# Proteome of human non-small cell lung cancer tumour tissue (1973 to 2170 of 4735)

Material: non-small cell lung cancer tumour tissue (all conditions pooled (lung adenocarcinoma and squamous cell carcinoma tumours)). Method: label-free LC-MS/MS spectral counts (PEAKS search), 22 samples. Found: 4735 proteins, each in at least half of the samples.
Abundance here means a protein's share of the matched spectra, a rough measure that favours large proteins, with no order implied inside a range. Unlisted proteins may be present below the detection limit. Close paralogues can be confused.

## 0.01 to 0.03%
Gene	Name
ABCA3	Phospholipid-transporting ATPase ABCA3
ACOT7	Cytosolic acyl coenzyme A thioester hydrolase
ACSS1	Acetyl-coenzyme A synthetase 2-like, mitochondrial
ACTBL2	Beta-actin-like protein 2
AKR1B10	Aldo-keto reductase family 1 member B10
ALG2	Alpha-1,3/1,6-mannosyltransferase ALG2
ALG5	Dolichyl-phosphate beta-glucosyltransferase
APOOL	MICOS complex subunit MIC27
ARFGAP1	ADP-ribosylation factor GTPase-activating protein 1
ARFGEF1	Brefeldin A-inhibited guanine nucleotide-exchange protein 1
ARHGEF12	Rho guanine nucleotide exchange factor 12
ARHGEF6	Rho guanine nucleotide exchange factor 6
ARPC3	Actin-related protein 2/3 complex subunit 3
ARPC5L	Actin-related protein 2/3 complex subunit 5-like protein
ATP5MG	ATP synthase F(0) complex subunit g, mitochondrial
ATRN	Attractin
ATXN2L	Ataxin-2-like protein
BABAM1	BRISC and BRCA1-A complex member 1
BAX	Apoptosis regulator BAX
BCAS2	Pre-mRNA-splicing factor SPF27
BOLA2	BolA-like protein 2
BORCS6	BLOC-1-related complex subunit 6
BTF3	Transcription factor BTF3
CAVIN2	Caveolae-associated protein 2
CCDC6	Coiled-coil domain-containing protein 6
CD276	CD276 antigen
CD38	ADP-ribosyl cyclase/cyclic ADP-ribose hydrolase 1
CDA	Cytidine deaminase
CHORDC1	Cysteine and histidine-rich domain-containing protein 1
CMAS	N-acylneuraminate cytidylyltransferase
COX4I1	Cytochrome c oxidase subunit 4 isoform 1, mitochondrial
COX5A	Cytochrome c oxidase subunit 5A, mitochondrial
COX5B	Cytochrome c oxidase subunit 5B, mitochondrial
CRIP2	Cysteine-rich protein 2
CRLF3	Cytokine receptor-like factor 3
CRYBG1	Beta/gamma crystallin domain-containing protein 1
CSPG4	Chondroitin sulfate proteoglycan 4
CTPS1	CTP synthase 1
CTSL	Procathepsin L
CUTA	Protein CutA
CYP27A1	Sterol 26-hydroxylase, mitochondrial
CYRIA	CYFIP-related Rac1 interactor A
DCTPP1	dCTP pyrophosphatase 1
DDX18	ATP-dependent RNA helicase DDX18
DGLUCY	D-glutamate cyclase, mitochondrial
DKC1	H/ACA ribonucleoprotein complex subunit DKC1
DNAJC8	DnaJ homolog subfamily C member 8
DPM1	Dolichol-phosphate mannosyltransferase subunit 1
DST	Dystonin
EIF2B3	Translation initiation factor eIF2B subunit gamma
EMD	Emerin
ENG	Endoglin
EVL	Ena/VASP-like protein
EXOC2	Exocyst complex component 2
EXOC8	Exocyst complex component 8
FABP3	Fatty acid-binding protein, heart
FAHD2A	Oxaloacetate tautomerase FAHD2A, mitochondrial
FCGR2B/FCGR2C	Low affinity immunoglobulin gamma Fc region receptor II-b
FHOD1	FH1/FH2 domain-containing protein 1
FKBP8	Peptidyl-prolyl cis-trans isomerase FKBP8
FMOD	Fibromodulin
FXR2	RNA-binding protein FXR2
GATD1	Glutamine amidotransferase-like class 1 domain-containing protein 1
GATM	Glycine amidinotransferase, mitochondrial
GCLM	Glutamate--cysteine ligase regulatory subunit
GIPC1	PDZ domain-containing protein GIPC1
GMPPA	Mannose-1-phosphate guanylyltransferase regulatory subunit alpha
GOLPH3	Golgi phosphoprotein 3
GPX3	Glutathione peroxidase 3
GSTM3	Glutathione S-transferase Mu 3
GTPBP1	GTP-binding protein 1
H1-5	Histone H1.5
HINT2	Adenosine 5'-monophosphoramidase HINT2
HMCN1	Hemicentin-1
HNRNPAB	Heterogeneous nuclear ribonucleoprotein A/B
HSPBP1	Hsp70-binding protein 1
IFI35	Interferon-induced 35 kDa protein
IGF2BP3	Insulin-like growth factor 2 mRNA-binding protein 3
IGFALS	Insulin-like growth factor-binding protein complex acid labile subunit
INTS3	Integrator complex subunit 3
IST1	IST1 homolog
ISYNA1	Inositol-3-phosphate synthase 1
ITGB6	Integrin beta-6
LASP1	LIM and SH3 domain protein 1
LNPK	Endoplasmic reticulum junction formation protein lunapark
MAGED2	Melanoma-associated antigen D2
MAP1A	Microtubule-associated protein 1A
MCM6	DNA replication licensing factor MCM6
MEMO1	Protein MEMO1
MFGE8	Lactadherin
MGST1	Microsomal glutathione S-transferase 1
MRI1	Methylthioribose-1-phosphate isomerase
MRPL44	Large ribosomal subunit protein mL44
MTX2	Metaxin-2
MYCBP2	E3 ubiquitin-protein ligase MYCBP2
MYG1	MYG1 exonuclease
NAA10	N-alpha-acetyltransferase 10
NAT10	RNA cytidine acetyltransferase
NCSTN	Nicastrin
NDUFA12	NADH dehydrogenase [ubiquinone] 1 alpha subcomplex subunit 12
NDUFA5	NADH dehydrogenase [ubiquinone] 1 alpha subcomplex subunit 5
NDUFS8	NADH dehydrogenase [ubiquinone] iron-sulfur protein 8, mitochondrial
NECAP2	Adaptin ear-binding coat-associated protein 2
NHLRC2	NHL repeat-containing protein 2
NOMO2	BOS complex subunit NOMO2
NUBP2	Cytosolic Fe-S cluster assembly factor NUBP2
NUDCD1	NudC domain-containing protein 1
NUP54	Nucleoporin p54
ODR4	Protein odr-4 homolog
PABPC4	Polyadenylate-binding protein 4
PACS1	Phosphofurin acidic cluster sorting protein 1
PAK1	Serine/threonine-protein kinase PAK 1
PBDC1	Protein PBDC1
PDE12	2',5'-phosphodiesterase 12
PDK1	[Pyruvate dehydrogenase (acetyl-transferring)] kinase isozyme 1, mitochondrial
PELP1	Proline-, glutamic acid- and leucine-rich protein 1
PKP3	Plakophilin-3
PLCD1	1-phosphatidylinositol 4,5-bisphosphate phosphodiesterase delta-1
PLRG1	Pleiotropic regulator 1
PLTP	Phospholipid transfer protein
PMVK	Phosphomevalonate kinase
PNPO	Pyridoxine-5'-phosphate oxidase
PPFIBP1	Liprin-beta-1
PPM1A	Protein phosphatase 1A
PPP1R12C	Protein phosphatase 1 regulatory subunit 12C
PPP1R21	Protein phosphatase 1 regulatory subunit 21
PPP4R2	Serine/threonine-protein phosphatase 4 regulatory subunit 2
PRCP	Lysosomal Pro-X carboxypeptidase
PRPF31	U4/U6 small nuclear ribonucleoprotein Prp31
PSMB10	Proteasome subunit beta type-10
PSME3	Proteasome activator complex subunit 3
PTGES3	Prostaglandin E synthase 3
PTK2B	Protein-tyrosine kinase 2-beta
PTPRF	Receptor-type tyrosine-protein phosphatase F
PTRH2	Peptidyl-tRNA hydrolase 2, mitochondrial
PYCR3	Pyrroline-5-carboxylate reductase 3
QNG1	Queuosine 5'-phosphate N-glycosylase/hydrolase
RAB31	Ras-related protein Rab-31
RAB5A	Ras-related protein Rab-5A
RAB6A	Ras-related protein Rab-6A
RABGGTA	Geranylgeranyl transferase type-2 subunit alpha
RAC1	Ras-related C3 botulinum toxin substrate 1
RAC2	Ras-related C3 botulinum toxin substrate 2
RBBP9	Serine hydrolase RBBP9
RBM12	RNA-binding protein 12
RBM4	RNA-binding protein 4
RBM47	RNA-binding protein 47
RDH11	Retinol dehydrogenase 11
RDH14	Retinol dehydrogenase 14
RHOT2	Mitochondrial Rho GTPase 2
RPA2	Replication protein A 32 kDa subunit
RPL14	Large ribosomal subunit protein eL14
RPL18A	Large ribosomal subunit protein eL20
RPL27A	Large ribosomal subunit protein uL15
RPS11	Small ribosomal subunit protein uS17
RPS24	Small ribosomal subunit protein eS24
RPS6KA1	Ribosomal protein S6 kinase alpha-1
RRM1	Ribonucleoside-diphosphate reductase large subunit
RTN1	Reticulon-1
S100A13	Protein S100-A13
SEH1L	Nucleoporin SEH1
SH3GLB1	Endophilin-B1
SLC27A3	Long-chain fatty acid transport protein 3
SMARCA5	SWI/SNF-related matrix-associated actin-dependent regulator of chromatin subfamily A member 5
SRRM1	Serine/arginine repetitive matrix protein 1
SRSF2	Serine/arginine-rich splicing factor 2
STMN1	Stathmin
TACO1	Translational activator of cytochrome c oxidase 1
TBCB	Tubulin-folding cofactor B
TBCE	Tubulin-specific chaperone E
THOP1	Thimet oligopeptidase
THY1	Thy-1 membrane glycoprotein
TIA1	Cytotoxic granule associated RNA binding protein TIA1
TIPRL	TIP41-like protein
TLE3	Transducin-like enhancer protein 3
TMEM214	Transmembrane protein 214
TNFAIP2	Tumor necrosis factor alpha-induced protein 2
TNPO2	Transportin-2
TOP1	DNA topoisomerase 1
TPM3	Tropomyosin alpha-3 chain
TRAM1	Translocating chain-associated membrane protein 1
TUBB2A	Tubulin beta-2A chain
TXLNA	Alpha-taxilin
TXNRD2	Thioredoxin reductase 2, mitochondrial
UBE2J1	Ubiquitin-conjugating enzyme E2 J1
UBLCP1	Ubiquitin-like domain-containing CTD phosphatase 1
UFC1	Ubiquitin-fold modifier-conjugating enzyme 1
UFM1	Ubiquitin-fold modifier 1
USP10	Ubiquitin carboxyl-terminal hydrolase 10
USP24	Ubiquitin carboxyl-terminal hydrolase 24
VAV1	Proto-oncogene vav
VAV2	Guanine nucleotide exchange factor VAV2
VPS26C	Vacuolar protein sorting-associated protein 26C
WDR81	WD repeat-containing protein 81
WDR82	WD repeat-containing protein 82
WDR91	WD repeat-containing protein 91
ZCCHC8	Zinc finger CCHC domain-containing protein 8
ZZEF1	Zinc finger ZZ-type and EF-hand domain-containing protein 1